== Mrto4 – mRNA turnover protein 4 homolog in Mus musculus (entries 1 to 161 of 322) ==

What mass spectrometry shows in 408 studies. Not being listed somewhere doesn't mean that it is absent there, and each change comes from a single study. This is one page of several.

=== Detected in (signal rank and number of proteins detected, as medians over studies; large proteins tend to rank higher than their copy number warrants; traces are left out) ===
- NSC-34 cells — #220 of 6300 (1 study)
- N9 microglia — #270 of 6300 (1 study)
- pluripotent stem cells — #460 of 7000 (1 study)
- activated CD4+ T cells — #370 of 4600 (2 studies, 310 to 430)
- B16-F10 cells — #510 of 7400 (1 study)
- pancreatic cancer organoids — #450 of 5100 (1 study)
- lung tumor-derived cells — #280 of 1800 (1 study)
- Neuro-2a cells — #500 of 5200 (4 studies, 440 to 620)
- Pfa1 cells — #440 of 4100 (1 study)
- neuroblastoma tumor — #650 of 8200 (2 studies, 480 to 820)
- E0771 cells — #560 of 6000 (1 study)
- activated B cells — #850 of 7800 (2 studies, 700 to 1000)
- embryo — #740 of 5700 (1 study)
- gastruloids — #720 of 5000 (1 study)
- spermatocytes — #850 of 7000 (1 study)
- head — #790 of 5800 (1 study)
- calvarial osteoblasts — #730 of 4800 (1 study)
- J774A.1 cells — #820 of 5900 (1 study)
- CLU177 cells — #690 of 4100 (1 study)
- LLC cells — #800 of 5500 (1 study)
- embryonic stem cells — #760 of 5000 (25 studies, middle half 580 to 980)
- cytotoxic T cells — #880 of 6600 (5 studies, 780 to 1000)
- immortalized macrophages — #770 of 4900 (1 study)
- anterior presomitic mesoderm — #960 of 7500 (1 study)
- lymph node T cells — #940 of 7000 (1 study)
- spermatogonia — #870 of 5900 (2 studies, 750 to 990)
- somites — #980 of 7500 (1 study)
- BMA3.1A7 cells — #850 of 5500 (1 study)
- retinal progenitor cells — #800 of 4700 (1 study)
- primary myoblasts — #830 of 5000 (2 studies, 740 to 910)
- IMG microglial cells — #1000 of 7700 (2 studies, 750 to 1300)
- ML-1 cells — #980 of 7000 (1 study)
- posterior presomitic mesoderm — #1000 of 7400 (1 study)
- BV-2 cells — #940 of 6100 (4 studies, 520 to 1300)
- CD8+ T cells — #970 of 6500 (15 studies, middle half 650 to 1200)
- C2C12 cells — #960 of 6100 (2 studies, 830 to 1100)
- tenocytes — #990 of 6200 (1 study)
- naive CD4+ T cells — #780 of 3800 (3 studies, 620 to 1500)
- pre-B cells — #700 of 3100 (1 study)
- Th2 cells — #1100 of 7200 (2 studies)
- small cell lung cancer cells — #990 of 5700 (1 study)
- T-cell blasts — #850 of 4100 (1 study)
- Ba/F3 cells — #920 of 4900 (3 studies, 840 to 950)
- MEF cells — #970 of 5100 (1 study)
- T cells — #1100 of 6100 (3 studies, 650 to 1500)
- hematopoietic progenitor cells — #1100 of 6600 (1 study)
- leukemia stem cells — #1100 of 6100 (2 studies, 700 to 1500)
- CD4+ T cells — #1100 of 6100 (9 studies, middle half 880 to 1300)
- mammary xenograft tumor (Homo sapiens with Mus musculus) — #1300 of 8100 (1 study)
- CT26 cells — #670 of 2100 (1 study)
- LM3 cells — #1100 of 5800 (1 study)
- blood progenitor cells — #1400 of 8300 (1 study)
- embryonic fibroblasts — #1100 of 5500 (23 studies, middle half 940 to 1400)
- preCFU-E bone marrow progenitors — #1000 of 4400 (1 study)
- muscle satellite cells — #820 of 2700 (1 study)
- blastocyst — #1100 of 4300 (4 studies, 1000 to 1600)
- RAW264.7 cells — #1200 of 5100 (4 studies, 880 to 1500)
- intestinal organoids — #1200 of 5300 (2 studies, 910 to 1500)
- MutuDC cells — #1300 of 6400 (1 study)
- thymus — #1500 of 7800 (3 studies, 1300 to 1800)
- activated splenocytes — #1200 of 5000 (1 study)
- Pfa1 embryonic fibroblasts — #740 of 1900 (1 study)
- kidney medullary cells — #1100 of 4200 (1 study)
- CGR8 cells — #1300 of 6000 (1 study)
- natural killer cells — #1200 of 4600 (2 studies, 1100 to 1200)
- spinal cord stem cell cultures — #1200 of 4900 (1 study)
- muscle stem cells — #1300 of 5900 (2 studies, 1100 to 1500)
- Hoxb8 progenitor cells — #1200 of 4800 (1 study)
- neural stem cells — #1100 of 4000 (3 studies, 740 to 2200)
- naive CD8+ T cells — #1200 of 4700 (2 studies, 940 to 1600)
- colon (Mus musculus with Citrobacter rodentium) — #1200 of 4700 (1 study)
- RAW264.7 cells (Mus musculus with Streptococcus suis) — #980 of 2800 (1 study)
- inhibitory forebrain neurons — #1100 of 3800 (1 study)
- spinal cord neural stem cells — #1400 of 5400 (1 study)
- lineage-negative bone marrow cells — #1200 of 4000 (1 study)
- NIH-3T3 cells — #1300 of 4900 (7 studies, 590 to 2700)
- colon epithelium (Mus musculus with Citrobacter rodentium) — #1600 of 6300 (1 study)
- B16 cells — #1500 of 5600 (1 study)
- neocortex — #1500 of 5100 (1 study)
- spleen B cells — #1600 of 5900 (2 studies, 1200 to 2000)
- cortical astrocytes — #1700 of 6500 (1 study)
- mIMCD-3 cells — #1500 of 5100 (2 studies)
- cancer-associated fibroblasts — #1600 of 5500 (1 study)
- lung adenocarcinoma cells — #1600 of 5500 (1 study)
- bone marrow inflammatory monocytes — #1700 of 6700 (1 study)
- round spermatids — #1700 of 6100 (2 studies, 1300 to 2100)
- γδT17 cells — #1700 of 6100 (1 study)
- jejunum — #1800 of 6700 (2 studies, 1700 to 1900)
- bone marrow — #1900 of 7600 (2 studies, 1800 to 2000)
- fibroblasts — #1700 of 6400 (2 studies, 1500 to 2000)
- spleen — #1800 of 6600 (11 studies, middle half 1400 to 2200)
- AML12 cells — #1400 of 4100 (3 studies, 720 to 1600)
- bone marrow pro/pre-B cells — #1500 of 4200 (1 study)
- Th17 cells — #1500 of 4600 (2 studies, 1300 to 1800)
- marginal zone B cells — #1600 of 4900 (1 study)
- preMegE bone marrow progenitors — #1500 of 4200 (1 study)
- splenic marginal zone B cells — #1600 of 4900 (1 study)
- AML cells — #1700 of 5600 (1 study)
- hepatoma cells — #2200 of 8600 (1 study)
- embryo head — #2000 of 7400 (1 study)
- KPK cells — #1400 of 3700 (1 study)
- mammary tumor cells — #1200 of 2800 (2 studies, 710 to 1800)
- podocytes — #2100 of 7400 (1 study)
- pancreatic epithelial cells — #1800 of 5400 (1 study)
- iKras PDAC cells — #1800 of 5100 (1 study)
- hepatocytes — #2100 of 7100 (2 studies, 1600 to 2500)
- LSK hematopoietic stem and progenitor cells — #960 of 1500 (1 study)
- B cells — #1900 of 6000 (3 studies, 1200 to 2300)
- morula — #1600 of 4300 (2 studies)
- macrophages — #1900 of 5500 (2 studies, 1600 to 2100)
- Y1 cells — #1500 of 3400 (1 study)
- Hoxb8-FL cells — #1300 of 2600 (1 study)
- KP-1 cells — #1600 of 3600 (1 study)
- paw skin — #2200 of 6900 (2 studies, 1700 to 2600)
- 8-cell embryo — #1600 of 3900 (2 studies, 1500 to 1700)
- spinal cord macrophages — #2400 of 8400 (1 study)
- bone marrow-derived macrophages — #2100 of 6200 (7 studies, 940 to 3200)
- MH22a cells — #2100 of 6300 (1 study)
- cultured microglia — #2300 of 7000 (1 study)
- pancreas — #2400 of 7400 (2 studies, 2200 to 2500)
- Hepa 1-6 cells — #2100 of 6100 (2 studies, 1200 to 3100)
- immortalized bone marrow-derived macrophages — #1800 of 4400 (5 studies, 1000 to 2400)
- forebrain excitatory neurons — #1900 of 4700 (1 study)
- microglia — #2300 of 6700 (6 studies, 270 to 4300)
- pancreatic cancer cells — #2400 of 7100 (1 study)
- tail tendon — #1400 of 2300 (1 study)
- testis — #2200 of 5900 (7 studies, 1900 to 3000)
- activated T cells — #1400 of 2300 (1 study)
- peritoneal macrophages — #2400 of 6800 (1 study)
- skin fibroblasts — #2200 of 5400 (1 study)
- colon epithelial cells — #2400 of 6800 (3 studies, 1100 to 3600)
- glomeruli — #2900 of 9700 (1 study)
- MPC3 cells — #1500 of 2500 (1 study)
- ovary — #2500 of 6900 (2 studies, 1900 to 3000)
- bEnd.3 cells — #2200 of 5600 (1 study)
- lung tumor — #2100 of 5000 (2 studies, 1900 to 2300)
- glomerulus — #2400 of 6300 (3 studies, 2100 to 4500)
- colon — #2700 of 8200 (4 studies, 1700 to 4000)
- bone marrow-derived dendritic cells — #1700 of 3200 (1 study)
- small intestine epithelium — #2000 of 4200 (2 studies, 1300 to 2700)
- fetal liver HSPCs — #1900 of 3800 (1 study)
- splenic red pulp macrophages — #2500 of 6400 (1 study)
- bone marrow monocytes — #2000 of 4100 (1 study)
- forearm bone — #2500 of 6400 (1 study)
- GT1-7 cells — #2100 of 4200 (1 study)
- cardiac outflow tract — #2600 of 6200 (1 study)
- Hoxb8-derived macrophages — #2300 of 5100 (2 studies, 2100 to 2600)
- pelvis — #2600 of 6100 (1 study)
- calvaria — #2200 of 4600 (1 study)
- gastric epithelial cells — #2200 of 4400 (1 study)
- femur — #2700 of 6200 (1 study)
- liver-recruited macrophages — #2300 of 4600 (1 study)
- pericytes — #2400 of 5000 (1 study)
- Paneth cells — #2400 of 4600 (1 study)
- stomach — #3100 of 7700 (3 studies, 2800 to 3700)
- MIN6 cells — #3300 of 8300 (1 study)
- skeletal muscle — #2600 of 5100 (4 studies, 380 to 3800)
- intestinal epithelial cells — #3100 of 7300 (1 study)
- preosteoclasts — #2700 of 5600 (1 study)
- spleen T cells — #2100 of 3300 (1 study)
- small intestine — #2800 of 6000 (2 studies, 2700 to 2900)